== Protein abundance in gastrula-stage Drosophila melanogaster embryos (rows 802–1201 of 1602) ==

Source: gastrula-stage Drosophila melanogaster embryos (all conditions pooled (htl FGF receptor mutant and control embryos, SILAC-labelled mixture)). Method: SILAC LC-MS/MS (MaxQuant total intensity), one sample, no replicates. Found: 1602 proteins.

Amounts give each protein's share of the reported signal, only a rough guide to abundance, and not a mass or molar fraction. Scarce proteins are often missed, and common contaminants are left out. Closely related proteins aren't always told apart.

  Past1 (Achaete scute target 1, isoform B) | 48 ppm
  Nup43 (Nucleoporin 43kD) | 48 ppm
  mRpS22 (GH07821p) | 48 ppm
  fmt (Fiery mountain, isoform B) | 48 ppm
  alien (COP9 signalosome complex subunit 2) | 47 ppm
  Nop56 (Nucleolar protein 56) | 47 ppm
  Cpr (NADPH--cytochrome P450 reductase) | 47 ppm
  Sdic1 (Cytoplasmic dynein 1 intermediate chain) | 47 ppm
  Sgt1 (CG9617 protein) | 47 ppm
  ATPsynE (ATP synthase F(0) complex subunit e, mitochondrial) | 47 ppm
  Mms19 (MMS19 nucleotide excision repair protein) | 47 ppm
  mora (Cysteine and histidine-rich domain-containing protein morgana) | 47 ppm
  Lac (Lachesin) | 46 ppm
  Jupiter (Microtubule-associated protein Jupiter) | 46 ppm
  Mi-2 (Chromodomain-helicase-DNA-binding protein Mi-2 homolog) | 46 ppm
  clone 1.14 (Titin) | 46 ppm
  Ddx1 (ATP-dependent RNA helicase Ddx1) | 46 ppm
  Dmel\CG6707 (Phosphatidylinositol-4,5-bisphosphate 4-phosphatase) | 46 ppm
  Dmel\CG5886 (GH01188p) | 46 ppm
  Letm1 (Mitochondrial proton/calcium exchanger protein) | 46 ppm
  Art4 (Probable histone-arginine methyltransferase CARMER) | 46 ppm
  Fbp (Fructose-1,6-bisphosphatase isozyme 2) | 45 ppm
  38C.55 (Lysosomal Pro-X carboxypeptidase) | 45 ppm
  Dmel\CG6195 (AT06125p) | 45 ppm
  SdhB (Succinate dehydrogenase [ubiquinone] iron-sulfur subunit, mitochondrial) | 45 ppm
  asparagine-synthetase (Asparagine synthetase) | 45 ppm
  Pym (Partner of Y14 and mago) | 45 ppm
  Nrt (Neurotactin) | 45 ppm
  CG1364 (Ribulose-phosphate 3-epimerase) | 45 ppm
  Mtp (Microsomal triacylglycerol transfer protein) | 45 ppm
  EMC2B (ER membrane protein complex subunit 2) | 44 ppm
  Fim (FI20019p1) | 44 ppm
  Dmel\CG12171 (RE01652p) | 44 ppm
  bonsai (Small ribosomal subunit protein uS15m) | 44 ppm
  Jasper (JIL-1 anchoring and stabilizing protein, isoform A) | 44 ppm
  Ref1 (LD24793p) | 44 ppm
  Stam (Jak pathway signal transduction adaptor molecule) | 44 ppm
  bgm (Very long-chain-fatty-acid--CoA ligase bubblegum) | 44 ppm
  nocte (No circadian temperature entrainment, isoform D) | 43 ppm
  Plap (Phospholipase A2 activator protein, isoform A) | 43 ppm
  eIF1A (Eukaryotic translation initiation factor 4C) | 43 ppm
  l(1)G0334 (Pyruvate dehydrogenase E1 component subunit alpha) | 43 ppm
  Pka-R2 (cAMP-dependent protein kinase type II regulatory subunit) | 43 ppm
  Acat2 (Acetyl-CoA acetyltransferase 2) | 43 ppm
  Rbp2 | 42 ppm
  CG11134 (Probable methylthioribulose-1-phosphate dehydratase) | 42 ppm
  Fkbp14 (peptidylprolyl isomerase) | 42 ppm
  anon-WO0118547.80 (FI21342p1) | 42 ppm
  pzg (LD15904p) | 42 ppm
  Dmel\CG15717 (CG15717-PA) | 42 ppm
  glu (Structural maintenance of chromosomes protein) | 42 ppm
  Dmel\CG7789 (3'(2'),5'-bisphosphate nucleotidase 1) | 42 ppm
  SelT (Thioredoxin reductase-like selenoprotein T homolog CG3887) | 41 ppm
  Gp210 (Nuclear pore membrane glycoprotein 210) | 41 ppm
  Ttc1 (Tetratricopeptide repeat protein 1) | 41 ppm
  Sec63 (RE14391p) | 41 ppm
  GstE13 (Glutathione S transferase E13, isoform A) | 41 ppm
  Cdc5 (Cell division cycle 5, isoform A) | 41 ppm
  Nop60B (H/ACA ribonucleoprotein complex subunit 4) | 40 ppm
  hyd (E3 ubiquitin-protein ligase hyd) | 40 ppm
  CG1218 (Histone PARylation factor 1-like) | 40 ppm
  mud (Mushroom body defect, isoform I) | 40 ppm
  ens (Ensconsin, isoform H) | 40 ppm
  Nup93-1 (Nuclear pore complex protein Nup93-1) | 40 ppm
  Tpr2 (RH52721p) | 40 ppm
  Jheh3 (Epoxide hydrolase) | 39 ppm
  dre4 (FACT complex subunit spt16) | 39 ppm
  Fpps (Farnesyl pyrophosphate synthase) | 39 ppm
  twin (poly(A)-specific ribonuclease) | 39 ppm
  Ho (Heme oxygenase) | 39 ppm
  Rpn12 (26S proteasome non-ATPase regulatory subunit 8) | 39 ppm
  Scot (Succinyl-CoA:3-ketoacid-coenzyme A transferase, mitochondrial) | 39 ppm
  Pkn (Serine/threonine-protein kinase N) | 39 ppm
  rl (Mitogen-activated protein kinase ERK-A) | 39 ppm
  FeCh (Ferrochelatase, mitochondrial) | 39 ppm
  l(2)tid (DnaJ homolog l(2)tid, mitochondrial) | 38 ppm
  Dis3 (Exosome complex exonuclease RRP44) | 38 ppm
  Arf1 (ADP-ribosylation factor 1) | 38 ppm
  BEST:GH09055 (Zinc carboxypeptidase A 1) | 38 ppm
  Hibch (3-hydroxyisobutyryl-CoA hydrolase, mitochondrial) | 38 ppm
  Chd64 (Transgelin) | 38 ppm
  Ripalpha (RIP-like protein) | 37 ppm
  Nt5b (5' nucleotidase B, isoform D) | 37 ppm
  mgr (Prefoldin subunit 3) | 37 ppm
  gammaSnap1 (Gamma-soluble NSF attachment protein) | 37 ppm
  Dmel\CG1677 (Uncharacterized protein, isoform D) | 37 ppm
  Ntf-2 (Nuclear transport factor 2) | 37 ppm
  Cg17746 (protein-serine/threonine phosphatase) | 37 ppm
  vih (Ubiquitin-conjugating enzyme E2 C) | 37 ppm
  Cdc42 (Cdc42 homolog) | 36 ppm
  mRpS30 (GH05406p) | 36 ppm
  APP-BP1 (Nedd8-activating enzyme E1 regulatory subunit) | 36 ppm
  Elp5 (Elongator complex protein 5) | 36 ppm
  Srp68 (Signal recognition particle subunit SRP68) | 36 ppm
  SrpRbeta (Signal recognition particle receptor subunit beta) | 36 ppm
  Cap (IP16426p) | 36 ppm
  mRpL9 (Large ribosomal subunit protein bL9m) | 35 ppm
  CaMKII (Calcium/calmodulin-dependent protein kinase type II alpha chain) | 35 ppm
  Spase25 (Signal peptidase complex subunit 2) | 35 ppm
  Ctps (CTP synthase) | 35 ppm
  Tim9a (Mitochondrial import inner membrane translocase subunit Tim9) | 35 ppm
  Sap-r (BcDNA.GH08312) | 35 ppm
  Cpsf73 (Cleavage and polyadenylation specificity factor 73) | 35 ppm
  CT24026 (Alpha-galactosidase) | 35 ppm
  Galphao/cta (G protein alpha o subunit) | 35 ppm
  Klp61F (Kinesin-like protein Klp61F) | 35 ppm
  Kyat (FI04487p) | 35 ppm
  Dmel\CG17593 (PAT complex subunit CCDC47) | 34 ppm
  Idgf2 (Chitinase-like protein Idgf2) | 34 ppm
  Gmer (Probable GDP-L-fucose synthase) | 34 ppm
  Hrb98DE (Heterogeneous nuclear ribonucleoprotein A1) | 34 ppm
  mRpS7 (Small ribosomal subunit protein uS7m) | 34 ppm
  Rcc1 (Regulator of chromosome condensation) | 34 ppm
  Dmel\CG17493 (Uncharacterized protein, isoform B) | 34 ppm
  Arc42 (Short-chain specific acyl-CoA dehydrogenase, mitochondrial) | 34 ppm
  Pex19 (Peroxin-19) | 34 ppm
  Wdfy2 (LD41958p) | 34 ppm
  glob1 (GEO09476p1) | 34 ppm
  mRpL1 (Large ribosomal subunit protein uL1m) | 33 ppm
  Cap-D2 (Condensin complex subunit 1) | 33 ppm
  YME1L (ATP-dependent zinc metalloprotease YME1L) | 33 ppm
  TfIIFbeta (General transcription factor IIF subunit 2) | 33 ppm
  Uev1A (GEO06356p1) | 33 ppm
  Pabp2 (Polyadenylate-binding protein 2) | 33 ppm
  Atg7 (Ubiquitin-like modifier-activating enzyme ATG7) | 33 ppm
  Dmel\CG8460 (Chitinase domain-containing protein 1) | 33 ppm
  l(1)G0020 (RNA cytidine acetyltransferase) | 33 ppm
  Dmel\CG5323 (GEO08987p1) | 33 ppm
  mira (LD02989p) | 33 ppm
  Septin2 (Septin-2) | 32 ppm
  Dmel\CG9391 (Inositol-1-monophosphatase) | 32 ppm
  RpS20 (Small ribosomal subunit protein uS10) | 32 ppm
  COX6B (Cytochrome c oxidase subunit) | 32 ppm
  EloC (Elongin-C) | 32 ppm
  Sod2 (Superoxide dismutase [Mn], mitochondrial) | 32 ppm
  Sf3b2 (LD45152p) | 32 ppm
  cmet (CENP-meta, isoform E) | 32 ppm
  Uba5 (Ubiquitin-like modifier-activating enzyme 5) | 32 ppm
  Hat1 (Histone acetyltransferase type B catalytic subunit) | 32 ppm
  Glg1 (Golgi complex-localized glycoprotein 1, isoform A) | 32 ppm
  wds (Protein will die slowly) | 32 ppm
  AOX1 (Aldehyde oxidase 1) | 32 ppm
  sel (Protein seele) | 31 ppm
  Atx2 (Ataxin-2 homolog) | 31 ppm
  PhLP2 (Phosducin-like protein 2) | 31 ppm
  LManII (Alpha-mannosidase) | 31 ppm
  Ptpa (Serine/threonine-protein phosphatase 2A activator) | 31 ppm
  regucalcin (Regucalcin) | 31 ppm
  SmF (Small nuclear ribonucleoprotein F) | 31 ppm
  PolA1 (DNA polymerase alpha catalytic subunit) | 31 ppm
  RfC38 (Replication factor C subunit 3) | 31 ppm
  Arp1 (Actin-related protein 1) | 31 ppm
  Dmel\CG10343 (GM16226p) | 31 ppm
  Larp7 (La-related protein 7) | 31 ppm
  Arp2 (Actin-related protein 2) | 31 ppm
  Rox8 (Rox8, isoform B) | 30 ppm
  Cyt-b5 (Cytochrome b5) | 30 ppm
  Naa40 (N-alpha-acetyltransferase 40) | 30 ppm
  vig2 (SD06613p) | 30 ppm
  Cyt-c1 (Cytochrome c1, heme protein, mitochondrial) | 30 ppm
  UQCR-14 (Cytochrome b-c1 complex subunit 7) | 30 ppm
  psidin (Phagocyte signaling-impaired protein) | 30 ppm
  mRpL2 (Mitochondrial ribosomal protein L2) | 30 ppm
  Bre1 (E3 ubiquitin-protein ligase Bre1) | 30 ppm
  CG8891 (Inosine triphosphate pyrophosphatase) | 30 ppm
  Dmel\CG18178 (GH03795p) | 30 ppm
  cype (Cyclope, isoform A) | 29 ppm
  Sf3a1 (Splicing factor 3A subunit 1) | 29 ppm
  Sqor (Sulfide:quinone oxidoreductase, mitochondrial) | 29 ppm
  Nup160 (Nuclear pore complex protein Nup160 homolog) | 29 ppm
  Tailor (Terminal uridylyltransferase Tailor) | 29 ppm
  Dhx15 (ATP-dependent RNA helicase DHX15 homolog) | 29 ppm
  CG1598 (ATPase ASNA1 homolog) | 29 ppm
  Nfs1 (Cysteine desulfurase, mitochondrial) | 29 ppm
  Prp8 (Pre-mRNA-processing-splicing factor 8) | 28 ppm
  D1 (Chromosomal protein D1) | 28 ppm
  Vta1 (Vacuolar protein sorting-associated protein VTA1 homolog) | 28 ppm
  Gel (Gelsolin) | 28 ppm
  Nct (Nicastrin) | 28 ppm
  Dhrs4 (Dehydrogenase/reductase 4) | 28 ppm
  PlexA (Plexin A, isoform F) | 28 ppm
  Tim8 (Mitochondrial import inner membrane translocase subunit Tim8) | 28 ppm
  Ssb-c31a (RNA polymerase II transcriptional coactivator) | 28 ppm
  trsn (Translin) | 28 ppm
  DCTN1-p150 (Dynactin subunit 1) | 28 ppm
  sgg (Protein kinase shaggy) | 28 ppm
  Adi1 (Acireductone dioxygenase) | 27 ppm
  Cp190 (Centrosome-associated zinc finger protein Cp190) | 27 ppm
  Usp47 (Ubiquitin carboxyl-terminal hydrolase 47) | 27 ppm
  sea (Citrate transport protein) | 27 ppm
  Dmel\CG18081 (Zinc finger protein 706) | 27 ppm
  dHspB8 (LD37169p) | 27 ppm
  Ubc10 (Ubiquitin-conjugating enzyme E2-18 kDa) | 27 ppm
  UbcE2H (Ubiquitin-conjugating enzyme E2 H) | 27 ppm
  Dmel\CG3719 (EG:132E8.3 protein) | 27 ppm
  RpS17 (Small ribosomal subunit protein eS17) | 27 ppm
  mRpL41 (Large ribosomal subunit protein mL41) | 27 ppm
  CG4646 (UPF0587 protein CG4646) | 27 ppm
  mRpL45 (Large ribosomal subunit protein mL45) | 27 ppm
  Cul4 (GM14815p) | 27 ppm
  Dmel\CG12909 (CG12909 protein) | 27 ppm
  rngo (AT13091p) | 27 ppm
  strat (Guanine nucleotide exchange factor MSS4 homolog) | 27 ppm
  Sep15 (Selenoprotein F) | 27 ppm
  Edc3 (Enhancer of mRNA-decapping protein 3) | 26 ppm
  SrpRalpha (Signal recognition particle receptor subunit alpha homolog) | 26 ppm
  Men (Malic enzyme) | 26 ppm
  Trmt6 (tRNA (adenine(58)-N(1))-methyltransferase non-catalytic subunit TRM6) | 26 ppm
  Cpsf5 (Cleavage and polyadenylation specificity factor subunit 5) | 26 ppm
  RpL36 (Large ribosomal subunit protein eL36) | 26 ppm
  wech (Protein wech) | 26 ppm
  CG31367 (Uncharacterized protein, isoform C) | 26 ppm
  gro (Protein groucho) | 26 ppm
  CG5793 (oxaloacetate tautomerase) | 26 ppm
  Dmel\CG5913 (Protein FAM98B) | 26 ppm
  anon-WO0172774.58 (LD47970p) | 26 ppm
  Dmel\CG10184 (LD34157p) | 26 ppm
  eIF4B (Eukaryotic translation initiation factor 4B, isoform E) | 26 ppm
  ND-24 (NADH dehydrogenase (Ubiquinone) 24 kDa subunit, isoform A) | 25 ppm
  Veneno (SD27884p) | 25 ppm
  Jheh2 (Epoxide hydrolase) | 25 ppm
  CHOp24 (CHOp24, isoform A) | 25 ppm
  Dbct (Dihydrolipoamide acetyltransferase component of pyruvate dehydrogenase complex) | 25 ppm
  RFeSP (Cytochrome b-c1 complex subunit Rieske, mitochondrial) | 24 ppm
  Bsg (Basigin, isoform A) | 24 ppm
  Dmel\CG10333 (Probable ATP-dependent RNA helicase DDX23) | 24 ppm
  Rif1 (Telomere-associated protein RIF1) | 24 ppm
  ND-PDSW (NADH dehydrogenase [ubiquinone] 1 beta subcomplex subunit 10) | 24 ppm
  CG11779-RB (Mitochondrial import inner membrane translocase subunit TIM44) | 24 ppm
  lic (mitogen-activated protein kinase kinase) | 24 ppm
  Dmel\CG4390 (S-formylglutathione hydrolase) | 24 ppm
  vas (ATP-dependent RNA helicase vasa) | 24 ppm
  DnaJ-1 (DnaJ protein homolog 1) | 24 ppm
  mRpL28 (Large ribosomal subunit protein bL28m) | 24 ppm
  unmet (Carnosine N-methyltransferase unmet) | 24 ppm
  Dad1 (Dolichyl-diphosphooligosaccharide--protein glycosyltransferase subunit DAD1) | 24 ppm
  cnn (Centrosomin) | 24 ppm
  Sap47 (Synapse-associated protein of 47 kDa) | 24 ppm
  Zn72D (Zinc-finger protein at 72D, isoform B) | 24 ppm
  Spt5 (Transcription elongation factor SPT5) | 24 ppm
  kis (Kismet, isoform C) | 23 ppm
  Nup58 (Nuclear pore complex protein Nup58) | 23 ppm
  Pfk (ATP-dependent 6-phosphofructokinase) | 23 ppm
  Prx6b (1-Cys peroxiredoxin) | 23 ppm
  Noc2 (Nucleolar complex protein 2) | 23 ppm
  Sf3b1 (Splicing factor 3B subunit 1) | 23 ppm
  Hou (Houki) | 23 ppm
  mys (Integrin beta-PS) | 23 ppm
  CG31063 (Uridine diphosphate glucose pyrophosphatase NUDT14) | 23 ppm
  BcDNA:RE44624 (Uncharacterized protein, isoform B) | 23 ppm
  BcDNA.GH02384 (BcDNA.GH02384) | 23 ppm
  EMC8-9 (ER membrane protein complex subunit 8/9 homolog) | 23 ppm
  Vps28 (Vacuolar protein sorting-associated protein 28 homolog) | 23 ppm
  NHP2 (H/ACA ribonucleoprotein complex subunit 2) | 23 ppm
  CRIF (Large ribosomal subunit protein mL64) | 22 ppm
  ppl (Glycine cleavage system H protein, mitochondrial) | 22 ppm
  Incenp (Inner centromere protein, isoform A) | 22 ppm
  Dmel\CG8607 (Uncharacterized protein) | 22 ppm
  AspRS-m (Aspartyl-tRNA synthetase, mitochondrial, isoform A) | 22 ppm
  Snap29 (Synaptosomal-associated protein) | 22 ppm
  GstE7 (Glutathione S transferase E7) | 22 ppm
  Snx1 (FI18122p1) | 22 ppm
  Synd (LD46328p) | 22 ppm
  Ctf4 (Chromosome transmission fidelity 4) | 22 ppm
  BubR1 (Bub1-related kinase) | 22 ppm
  Bap111 (Brahma associated protein 111kD) | 22 ppm
  GS | 22 ppm
  Usp10 (ubiquitinyl hydrolase 1) | 22 ppm
  Sec23 (Protein transport protein SEC23) | 22 ppm
  sni (LD36273p) | 22 ppm
  mRRF1 (Ribosome-recycling factor, mitochondrial) | 22 ppm
  mtTFB2 (Dimethyladenosine transferase 2, mitochondrial) | 22 ppm
  mRpL32 (Large ribosomal subunit protein bL32m) | 22 ppm
  Ccdc6 (AT08590p) | 22 ppm
  Polr2B (DNA-directed RNA polymerase II subunit RPB2) | 22 ppm
  mIF2 (FI21480p1) | 22 ppm
  Smyd5 (Protein-lysine N-trimethyltransferase SMYD5) | 22 ppm
  krz (Kurtz arrestin) | 22 ppm
  Ge-1 (Enhancer of mRNA-decapping protein 4 homolog) | 22 ppm
  Enoph (Enolase-phosphatase E1) | 22 ppm
  BcDNA.LD23634 (BcDNA.LD23634) | 22 ppm
  Ras85D (Ras-like protein 1) | 22 ppm
  Msh6 (Probable DNA mismatch repair protein Msh6) | 21 ppm
  Uba3 (Nedd8-activating enzyme E1 catalytic subunit) | 21 ppm
  Dmel\CG9915 (Uncharacterized protein, isoform B) | 21 ppm
  ball (Nucleosomal histone kinase 1) | 21 ppm
  mRpS5 (Small ribosomal subunit protein uS5m) | 21 ppm
  Agl (Glycogen debranching enzyme) | 21 ppm
  drk (Growth factor receptor-bound protein 2) | 21 ppm
  RhoGAP68F (Rho GTPase-activating protein 68F) | 21 ppm
  BCAS2 (Pre-mRNA-splicing factor SPF27) | 21 ppm
  mRpS9 (Small ribosomal subunit protein uS9m) | 21 ppm
  Spase22-23 (Signal peptidase complex subunit 3) | 21 ppm
  Dmel\CG14036 (FI16614p1) | 20 ppm
  glo (AT27789p) | 20 ppm
  RhoGAPp190 (Rho GTPase-activating protein 190) | 20 ppm
  BcDNA:RH09070 (RH09070p) | 20 ppm
  U2af50 (Splicing factor U2AF 50 kDa subunit) | 20 ppm
  Dmel\CG3420 (RE40412p) | 20 ppm
  PNPase (polyribonucleotide nucleotidyltransferase) | 20 ppm
  Ski6 (FI07225p) | 20 ppm
  IscU (Iron-sulfur cluster assembly enzyme IscU) | 20 ppm
  Tdp1 (Tyrosyl-DNA phosphodiesterase 1) | 20 ppm
  l(2)09851 (Glutamate-rich WD repeat-containing protein 1) | 20 ppm
  holn1 (CD2 antigen cytoplasmic tail-binding protein 2 homolog) | 20 ppm
  vimar (GTPase-GDP dissociation stimulator vimar) | 20 ppm
  Iswi (Chromatin-remodeling complex ATPase chain Iswi) | 20 ppm
  mRpS17 (GEO07594p1) | 20 ppm
  iPLA2-VIA (phospholipase A2) | 20 ppm
  mRpL39 (Large ribosomal subunit protein mL39) | 20 ppm
  mask (Ankyrin repeat and KH domain-containing protein mask) | 20 ppm
  mad2 (Mitotic spindle assembly checkpoint protein MAD2A) | 20 ppm
  Sec13 (Protein SEC13 homolog) | 19 ppm
  Dmel\CG14712 (LD43047p) | 19 ppm
  mRpS23 (Small ribosomal subunit protein mS23) | 19 ppm
  PhLP3 (Phosducin-like protein 3) | 19 ppm
  Tbcb (Tubulin-binding cofactor B) | 19 ppm
  clu (Protein clueless) | 19 ppm
  Rala (Ras-related protein Ral-a) | 19 ppm
  superdeath (Aminopeptidase) | 19 ppm
  msd5 (Augmin complex subunit msd5) | 19 ppm
  P58IPK (LD25575p) | 19 ppm
  spen (Protein split ends) | 19 ppm
  Mad1 (GM14169p) | 19 ppm
  Spt6 (Transcription elongation factor SPT6) | 19 ppm
  su(f) (Protein suppressor of forked) | 19 ppm
  rad50 (DNA repair protein RAD50) | 19 ppm
  Cpsf6 (Cleavage and polyadenylation specificity factor subunit 6) | 19 ppm
  RpL36A (IP17351p) | 19 ppm
  CG4446 (Pyridoxal kinase) | 18 ppm
  Ccdc56 (Cytochrome c oxidase assembly factor 3, mitochondrial) | 18 ppm
  mRpS29 (Small ribosomal subunit protein mS29) | 18 ppm
  mts (Serine/threonine-protein phosphatase PP2A) | 18 ppm
  Clbn (Ribosome quality control complex subunit NEMF homolog) | 18 ppm
  Eb1 (Eb1, isoform E) | 18 ppm
  LSm3 (U6 snRNA-associated Sm-like protein LSm3) | 18 ppm
  RnrS (Ribonucleoside-diphosphate reductase subunit M2) | 18 ppm
  Sps1 (Inactive selenide, water dikinase-like protein) | 18 ppm
  Marc (FI02892p) | 18 ppm
  Dmel\CG4842 (Fat body protein 2) | 18 ppm
  cher (Filamin-A) | 18 ppm
  l(1)G0196 (Inositol hexakisphosphate and diphosphoinositol-pentakisphosphate kinase) | 18 ppm
  TfIIFalpha (General transcription factor IIF subunit 1) | 18 ppm
  Lasp (LIM and SH3 domain protein Lasp) | 17 ppm
  Usp39 (Ubiquitin carboxyl-terminal hydrolase 39) | 17 ppm
  SRPK (non-specific serine/threonine protein kinase) | 17 ppm
  CG30022;CG30023 (Persulfide dioxygenase ETHE1, mitochondrial) | 17 ppm
  mRpL18 (Large ribosomal subunit protein uL18m) | 17 ppm
  IM33 (Immune induced molecule 33, isoform A) | 17 ppm
  Uck (Uridine-cytidine kinase) | 17 ppm
  Dmel\CG3511 (peptidylprolyl isomerase) | 17 ppm
  Dref (DNA replication-related element factor, isoform A) | 17 ppm
  lva (Protein lava lamp) | 17 ppm
  Spn42Da (Serpin 4) | 17 ppm
  Chd1 (Chromodomain-helicase-DNA-binding protein 1) | 17 ppm
  SmydA-1 (GH11294p) | 17 ppm
  Rtf1 (RNA polymerase-associated protein Rtf1) | 17 ppm
  Dmel\CG11882 (FI15955p1) | 17 ppm
  Ttd14 (TRPL translocation defect protein 14) | 17 ppm
  Smn (Survival motor neuron protein) | 17 ppm
  Top1 (DNA topoisomerase 1) | 17 ppm
  IntS11 (Integrator complex subunit 11) | 16 ppm
  lark (RNA-binding protein lark) | 16 ppm
  Vha100-2 (V-type proton ATPase subunit a) | 16 ppm
  Pax (Paxillin, isoform B) | 16 ppm
  CSN1b (COP9 signalosome complex subunit 1b) | 16 ppm
  Arpc2 (Actin-related protein 2/3 complex subunit 2) | 16 ppm
  noi (Splicing factor 3A subunit 3) | 16 ppm
  Ivd (Isovaleryl-CoA dehydrogenase, mitochondrial) | 16 ppm
  CSN6 (COP9 signalosome complex subunit 6) | 16 ppm
  Vps35 (Vacuolar protein sorting-associated protein 35) | 16 ppm
  Mo25 (Protein Mo25) | 16 ppm
  mop (Myopic) | 16 ppm
  Cul3 (Cullin 3, isoform C) | 16 ppm
  Vha100-1 (V-type proton ATPase subunit a) | 16 ppm
  GstD9 (Glutathione S transferase D9, isoform A) | 16 ppm
  Rab6 (Ras-related protein Rab6) | 15 ppm
  velo (LD44235p) | 15 ppm
  shg (DE-cadherin) | 15 ppm
  unc-45 (FI21225p1) | 15 ppm
  Prx4 (thioredoxin-dependent peroxiredoxin) | 15 ppm
  mRpS34 (Mitochondrial ribosomal protein S34) | 15 ppm
  Atpalpha (Sodium/potassium-transporting ATPase subunit alpha) | 15 ppm
  CG9286 (Protein BCCIP homolog) | 15 ppm
  Nup54 (Probable nucleoporin Nup54) | 15 ppm
  mRpL53 (Large ribosomal subunit protein mL53) | 15 ppm
  Mat1 (CDK-activating kinase assembly factor MAT1) | 15 ppm
  Pdk ([Pyruvate dehydrogenase (acetyl-transferring)] kinase, mitochondrial) | 15 ppm
  Dmel\CG11790 (GH08893p) | 15 ppm
  ND-13B (NADH dehydrogenase (Ubiquinone) 13 kDa B subunit) | 15 ppm
  mRpL43 (Large ribosomal subunit protein mL43) | 15 ppm
  beg (Probable malonyl-CoA-acyl carrier protein transacylase, mitochondrial) | 15 ppm
  Lis-1 (Lissencephaly-1 homolog) | 15 ppm
  Oga (protein O-GlcNAcase) | 15 ppm
  Mal-B2 (alpha-glucosidase) | 15 ppm
  Rab32 (Ras-related protein Rab) | 15 ppm
  Etl1 (SWI/SNF-related matrix-associated actin-dependent regulator of chromatin subfamily A containing DEAD/H box 1 homolog) | 15 ppm
  Dmel\CG10973 (LD28549p) | 15 ppm
  tsu (RNA-binding protein 8A) | 15 ppm
  MSBP (LD12946p) | 15 ppm